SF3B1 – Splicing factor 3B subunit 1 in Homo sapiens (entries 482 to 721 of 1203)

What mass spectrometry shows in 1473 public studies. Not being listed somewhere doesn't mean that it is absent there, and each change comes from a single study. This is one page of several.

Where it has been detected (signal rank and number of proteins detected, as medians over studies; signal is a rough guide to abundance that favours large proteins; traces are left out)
* low-grade serous ovarian carcinoma cell lines: no. 670 of 5500 (1 study)
* iPSC-derived neurons: no. 750 of 6800 (6 studies, 260 to 2000)
* SK-N-SH cells (Homo sapiens with Japanese encephalitis virus): no. 520 of 3200 (1 study)
* leukemic stem/progenitor cells: no. 810 of 7800 (1 study)
* SUIT-2 cells: no. 440 of 2300 (2 studies, 430 to 450)
* diffuse intrinsic pontine glioma cells: no. 470 of 2600 (1 study)
* WM-266-4 cells: no. 460 of 2500 (1 study)
* lung microvascular endothelial cells: no. 630 of 4600 (1 study)
* A431 cells: no. 730 of 6200 (4 studies, 250 to 980)
* T cells: no. 570 of 3700 (7 studies, 240 to 1300)
* RPMI-8226 cells: no. 650 of 4900 (3 studies, 210 to 720)
* cholangiocytes: no. 800 of 7500 (1 study)
* CHLA-266 cells: no. 490 of 2700 (1 study)
* NCI-H2030 cells: no. 700 of 5600 (2 studies, 480 to 920)
* differentiated neural progenitor cells: no. 720 of 5900 (1 study)
* BT12 cells: no. 450 of 2400 (1 study)
* Caki-1 cells: no. 500 of 2800 (2 studies, 330 to 660)
* monocytes: no. 510 of 2900 (4 studies, 200 to 870)
* BeWo b30 cells: no. 600 of 4000 (1 study)
* brainstem organoids: no. 520 of 3000 (1 study)
* 143B cells: no. 640 of 4500 (1 study)
* pancreatic tumor epithelium: no. 530 of 3200 (1 study)
* esophagus: no. 550 of 3400 (5 studies, 350 to 1300)
* CuFi-5 cells: no. 580 of 3700 (1 study)
* metastatic pancreatic ductal adenocarcinoma tumor: no. 790 of 7000 (1 study)
* lung tumor: no. 660 of 4700 (5 studies, 180 to 1700)
* honeycomb cyst airway: no. 570 of 3500 (1 study)
* 22Rv1 cells: no. 680 of 5100 (9 studies, middle half 220 to 790)
* colorectal tumor: no. 610 of 4000 (5 studies, 430 to 1300)
* kidney tubulointerstitium: no. 800 of 6800 (1 study)
* frontal lobe: no. 530 of 3000 (1 study)
* U251 cells: no. 720 of 5400 (3 studies, 480 to 840)
* SK-N-SH cells (Homo sapiens with West Nile virus): no. 560 of 3200 (1 study)
* RPE1 cells: no. 540 of 3000 (5 studies, 510 to 1000)
* BT-20 cells: no. 760 of 6000 (2 studies, 140 to 1400)
* KCNR cells: no. 930 of 8700 (1 study)
* SK-N-BE(2)-C cells: no. 680 of 4700 (1 study)
* olfactory neuroepithelial cells: no. 540 of 2900 (1 study)
* CFPAC-1 cells: no. 470 of 2200 (2 studies, 430 to 500)
* UPMM2 cells: no. 550 of 3000 (1 study)
* naive B cells: no. 580 of 3300 (2 studies, 350 to 800)
* colon organoids: no. 580 of 3300 (3 studies, 220 to 740)
* H226 cells: no. 570 of 3100 (1 study)
* pancreas: no. 600 of 3600 (6 studies, 440 to 2500)
* MCF10A cells: no. 590 of 3400 (11 studies, middle half 460 to 700)
* SCC-25 cells: no. 580 of 3300 (1 study)
* bone marrow-derived mesenchymal stromal cells: no. 260 of 650 (1 study)
* luminal progenitor cells: no. 780 of 5800 (1 study)
* SK-BR-3 cells: no. 760 of 5600 (3 studies, 300 to 910)
* colorectal adenoma: no. 740 of 5200 (2 studies, 430 to 1000)
* SK-MEL-2 cells: no. 830 of 6600 (1 study)
* skin tumor: no. 820 of 6500 (1 study)
* SU-DIPGXIII cells: no. 530 of 2600 (1 study)
* ReN-derived astrocytes: no. 500 of 2300 (1 study)
* iPSC-derived astrocytes: no. 850 of 6800 (4 studies, 420 to 1200)
* PC-3 and PC-3M cells: no. 530 of 2600 (1 study)
* ileum: no. 610 of 3500 (1 study)
* H460 cells: no. 710 of 4800 (2 studies, 480 to 940)
* nasal epithelium ALI culture: no. 680 of 4300 (1 study)
* skin fibroblasts: no. 660 of 4100 (9 studies, middle half 450 to 1200)
* HPDE cells: no. 520 of 2500 (1 study)
* SK-MEL-239 cells: no. 710 of 4700 (1 study)
* H4 neuroglioma cells: no. 610 of 3500 (1 study)
* mesenchymal stem cells: no. 730 of 4800 (4 studies, 160 to 1300)
* OVCAR-8 cells: no. 820 of 6000 (3 studies, 240 to 820)
* monocyte-derived dendritic cells: no. 480 of 2100 (1 study)
* C-33 A cells: no. 390 of 1400 (1 study)
* CHME3 cells: no. 650 of 3800 (1 study)
* bronchial epithelial cells: no. 650 of 3700 (3 studies, 530 to 1100)
* Huh7 xenograft tumor (Homo sapiens with Mus musculus): no. 710 of 4400 (1 study)
* intermediate monocytes: no. 690 of 4100 (1 study)
* epithelial cells: no. 570 of 2900 (1 study)
* colon mucosa: no. 660 of 3700 (4 studies, 460 to 860)
* embryo: no. 370 of 1200 (1 study)
* patient-derived tumoroids: no. 880 of 6600 (1 study)
* patient-derived glioblastoma cells: no. 690 of 4100 (1 study)
* foreskin fibroblasts: no. 590 of 3000 (3 studies, 460 to 780)
* BEAS-2B cells: no. 550 of 2500 (3 studies, 520 to 1700)
* LPS141 cells: no. 890 of 6600 (1 study)
* skin-derived mast cells: no. 700 of 4100 (1 study)
* nasal epithelium ALI culture (Homo sapiens with Severe acute respiratory syndrome coronavirus 2): no. 720 of 4300 (1 study)
* liver metastasis: no. 920 of 7000 (1 study)
* triple-negative breast cancer cells: no. 520 of 2300 (1 study)
* coronary artery smooth muscle cells: no. 660 of 3600 (2 studies, 200 to 1100)
* dentate gyrus: no. 770 of 4900 (1 study)
* bone marrow leukemic blasts: no. 510 of 2200 (1 study)
* HFF cells infected with parasites (Toxoplasma gondii with Homo sapiens): no. 700 of 4000 (1 study)
* Hs 766T cells: no. 550 of 2400 (2 studies, 490 to 600)
* VL-17A cells: no. 870 of 6100 (1 study)
* epidermis: no. 570 of 2600 (1 study)
* prostate cancer organoids: no. 940 of 7100 (1 study)
* differentiated neurons: no. 640 of 3200 (1 study)
* synovial fibroblasts: no. 720 of 4100 (2 studies, 650 to 790)
* SK-HEP-1 cells: no. 680 of 3600 (1 study)
* LN-229 cells: no. 510 of 2000 (2 studies, 270 to 740)
* paraganglioma: no. 680 of 3500 (1 study)
* glioblastoma tumor: no. 650 of 3100 (1 study)
* LN-18 cells: no. 550 of 2300 (1 study)
* maternal-fetal contact region: no. 410 of 1200 (1 study)
* granulosa cells: no. 740 of 4000 (4 studies, 250 to 1400)
* retina: no. 750 of 4100 (2 studies, 270 to 1200)
* endothelial colony forming cells: no. 1100 of 8300 (1 study)
* exocrine pancreas: no. 900 of 5800 (2 studies, 520 to 1300)
* HFF-1 cells: no. 800 of 4700 (4 studies, 270 to 1200)
* BT40 cells: no. 800 of 4600 (1 study)
* myospheres: no. 590 of 2500 (1 study)
* transplanted colon organoids: no. 810 of 4700 (1 study)
* 786-O cells: no. 520 of 1900 (2 studies, 490 to 540)
* iPSC-derived midbrain progenitor cells: no. 980 of 6700 (1 study)
* air-liquid interface bronchial epithelial cultures (Homo sapiens with Rhinovirus C): no. 520 of 1900 (1 study)
* UMRC-2 cells: no. 590 of 2400 (1 study)
* iPSC-derived neural stem cells (Homo sapiens with Zika virus): no. 470 of 1500 (1 study)
* lung adenocarcinoma cells: no. 1000 of 7100 (2 studies, 210 to 1800)
* iPSC-derived macrophages: no. 820 of 4500 (4 studies, 490 to 1700)
* EGI-1 cells: no. 930 of 5800 (1 study)
* bone marrow: no. 760 of 3800 (2 studies, 640 to 880)
* neuroepithelial stem cells: no. 700 of 3200 (1 study)
* oral squamous cell carcinoma tissue: no. 510 of 1700 (1 study)
* umbilical vein endothelial cells: no. 800 of 4100 (6 studies, 360 to 1000)
* placental villi (Homo sapiens with Zika virus): no. 710 of 3200 (1 study)
* articular chondrocytes: no. 790 of 4000 (2 studies, 460 to 1100)
* HEK293A cells: no. 830 of 4400 (1 study)
* HCC827 cells: no. 840 of 4500 (2 studies, 240 to 1400)
* hematopoietic stem cells: no. 740 of 3500 (1 study)
* stem cell-derived islets: no. 870 of 4700 (1 study)
* dental pulp stem cells: no. 840 of 4400 (1 study)
* stem cell-derived cardiomyocyte aggregates: no. 800 of 4000 (1 study)
* iPSC-derived neural stem cells: no. 500 of 1500 (1 study)
* iPSC-derived neural stem cells (Homo sapiens with Dengue virus): no. 500 of 1500 (1 study)
* limbal epithelial stem cells: no. 830 of 4100 (1 study)
* thyroid gland: no. 830 of 4100 (2 studies, 750 to 910)
* bone marrow mesenchymal stromal cells: no. 900 of 4800 (2 studies, 690 to 1100)
* mature monocyte-derived dendritic cells: no. 800 of 3800 (1 study)
* LX-2 cells: no. 1100 of 7300 (2 studies, 990 to 1300)
* B cells: no. 710 of 2900 (3 studies, 160 to 1400)
* cartilage chondrocytes: no. 730 of 3100 (1 study)
* liver spheroids: no. 1000 of 5900 (1 study)
* NCI-H292 cells: no. 600 of 2000 (1 study)
* placental villi: no. 750 of 3200 (1 study)
* mature monocyte-derived dendritic cells (Homo sapiens with human herpesvirus 1): no. 820 of 3800 (1 study)
* monocyte-derived mature dendritic cells: no. 830 of 3900 (1 study)
* blood neutrophils: no. 830 of 3800 (9 studies, middle half 740 to 930)
* skin mast cells: no. 720 of 2900 (1 study)
* small airway: no. 690 of 2600 (1 study)
* iPSC-derived dopaminergic neurons: no. 1300 of 8800 (1 study)
* cultured adipocytes: no. 1000 of 6000 (1 study)
* imBMEP-A cells: no. 800 of 3500 (1 study)
* Purkinje cells: no. 790 of 3400 (1 study)
* HFF-1 cells (Homo sapiens with Monkeypox virus): no. 750 of 3000 (1 study)
* CD8+ T cell clones: no. 730 of 2800 (1 study)
* myoblasts (Homo sapiens with Zika virus): no. 790 of 3300 (1 study)
* melanoma: no. 1200 of 7300 (3 studies, 410 to 1400)
* cardiac organoids: no. 1000 of 5200 (2 studies, 730 to 1300)
* podocytes: no. 720 of 2700 (2 studies, 680 to 750)
* HGEK-16 gingival keratinocytes (Homo sapiens with Aggregatibacter aphrophilus with Aggregatibacter actinomycetemcomitans): no. 800 of 3300 (1 study)
* endometrium: no. 880 of 4000 (1 study)
* metastatic tumor: no. 640 of 2100 (1 study)
* jejunal enteroids: no. 1200 of 6700 (1 study)
* kidney cortex: no. 790 of 3100 (3 studies, 520 to 1300)
* monocyte-derived mature dendritic cells (Homo sapiens with Human alphaherpesvirus 1): no. 880 of 3900 (1 study)
* HGEK-16 gingival keratinocytes: no. 780 of 3100 (1 study)
* KGN cells: no. 900 of 4100 (3 studies, 520 to 1200)
* adipose tissue mast cells: no. 770 of 3000 (1 study)
* RCC4 cells: no. 1100 of 6300 (1 study)
* tonsil: no. 850 of 3600 (2 studies, 550 to 1200)
* teratoma: no. 840 of 3400 (1 study)
* Huh7 cells (Homo sapiens with Dengue virus): no. 610 of 1800 (1 study)
* HGEK-16 gingival keratinocytes (Homo sapiens with Aggregatibacter aphrophilus): no. 830 of 3300 (1 study)
* dermal fibroblasts: no. 1100 of 5300 (10 studies, middle half 860 to 1500)
* hepatocyte-like cells: no. 830 of 3300 (1 study)
* pelvis: no. 1100 of 5400 (1 study)
* H1944 cells: no. 750 of 2700 (1 study)
* tumor-associated macrophages: no. 1000 of 4700 (2 studies, 760 to 1200)
* 3D bone model: no. 850 of 3300 (1 study)
* pancreatic β-like cell spheroids: no. 720 of 2400 (1 study)
* breast: no. 1100 of 5900 (3 studies, 290 to 1400)
* gingival fibroblasts (Homo sapiens with Human alphaherpesvirus 1): no. 1100 of 5200 (1 study)
* skin: no. 890 of 3400 (10 studies, middle half 760 to 1100)
* skeletal muscle myotubes: no. 890 of 3400 (2 studies, 690 to 1100)
* cardiac microtissue: no. 880 of 3300 (1 study)
* cortical neurons: no. 710 of 2200 (1 study)
* neutrophils: no. 870 of 3200 (3 studies, 710 to 1200)
* pancreatic tumor: no. 1100 of 5100 (4 studies, 530 to 1200)
* hippocampal graft (Homo sapiens with Mus musculus): no. 1300 of 7600 (1 study)
* C3A cells: no. 900 of 3400 (1 study)
* pelvis bone marrow: no. 1100 of 5500 (1 study)
* melanoma tumor: no. 810 of 2700 (1 study)
* OMM2.5 cells: no. 900 of 3400 (1 study)
* hTERT-BJ-5ta fibroblasts: no. 750 of 2300 (1 study)
* epithelium overlying fibroblastic foci: no. 780 of 2500 (1 study)
* head and neck squamous cell carcinoma tumor: no. 1500 of 9200 (1 study)
* amniotic fluid cells: no. 810 of 2700 (1 study)
* monocyte-derived mature dendritic cells (Homo sapiens with Human alphaherpesvirus 2): no. 980 of 3900 (1 study)
* iPSC-derived microglia: no. 1100 of 4800 (4 studies, 290 to 1300)
* HGEK-16 gingival keratinocytes (Homo sapiens with Aggregatibacter actinomycetemcomitans): no. 910 of 3300 (1 study)
* exocrine pancreas parenchyma: no. 790 of 2500 (1 study)
* coronary artery endothelial cells: no. 1000 of 3900 (4 studies, 410 to 2100)
* intrahepatic cholangiocarcinoma cell lines: no. 830 of 2700 (1 study)
* mature monocyte-derived dendritic cells (Homo sapiens with human herpesvirus 2): no. 1000 of 3800 (1 study)
* bile duct: no. 1100 of 4600 (1 study)
* keratinocytes: no. 1100 of 4100 (6 studies, 460 to 1300)
* epidermis of skin equivalent: no. 1000 of 3700 (1 study)
* esophageal epithelium: no. 830 of 2500 (1 study)
* RT-112 cells: no. 840 of 2600 (2 studies, 93 to 1600)
* pancreatic stroma: no. 750 of 2000 (1 study)
* HK-2 cells: no. 1100 of 4600 (2 studies, 710 to 1600)
* colon: no. 1100 of 4300 (8 studies, middle half 700 to 1200)
* induced hepatocytes: no. 1300 of 5900 (1 study)
* adrenal medulla: no. 840 of 2400 (1 study)
* myoblasts: no. 880 of 2700 (2 studies, 790 to 970)
* prefrontal cortex: no. 1600 of 8500 (1 study)
* ascending colon: no. 820 of 2300 (1 study)
* pheochromocytoma cells: no. 1000 of 3600 (1 study)
* adipose-derived stem cells: no. 960 of 3100 (1 study)
* Huh-7 Lunet cells: no. 900 of 2700 (1 study)
* cerebellar cortex: no. 670 of 1500 (1 study)
* blastocyst: no. 1300 of 5800 (1 study)
* monocyte-derived macrophages: no. 1100 of 3900 (10 studies, middle half 780 to 1200)
* meningioma: no. 700 of 1600 (2 studies, 500 to 900)
* Huh7 cells (Homo sapiens with Poliovirus): no. 740 of 1800 (1 study)
* vertebra bone marrow: no. 1300 of 5400 (1 study)
* SiHa cells: no. 670 of 1400 (1 study)
* cerebellum: no. 1100 of 3700 (5 studies, 470 to 2100)
* differentiated SH-SY5Y cells: no. 650 of 1300 (1 study)
* liver: no. 1200 of 4700 (19 studies, middle half 940 to 1700)
* oral squamous cell carcinoma: no. 1200 of 4600 (1 study)
* brown adipocytes: no. 1000 of 3100 (1 study)
* hepatocytes: no. 1100 of 3500 (7 studies, 850 to 1900)
* HMEC-1 cells: no. 1000 of 3300 (1 study)
* Huh7 cells (Homo sapiens with Zika virus): no. 770 of 1800 (1 study)
* lung: no. 1100 of 3400 (9 studies, middle half 460 to 1100)
* endometrial organoids: no. 590 of 1100 (1 study)
* vertebra: no. 1400 of 5700 (1 study)
* macrophages: no. 1100 of 3600 (2 studies, 700 to 1500)
* HCT-15 cells: no. 1400 of 5900 (2 studies, 920 to 1900)
* intestinal organoid monolayers (Homo sapiens with microbial community): no. 1500 of 6300 (1 study)
* colon goblet cells: no. 1500 of 6800 (1 study)
* gastric tumor tissue immune cells: no. 740 of 1600 (1 study)
* SNU-387 cells: no. 1500 of 6300 (2 studies, 950 to 2000)
* sonicate fluid: no. 980 of 2700 (1 study)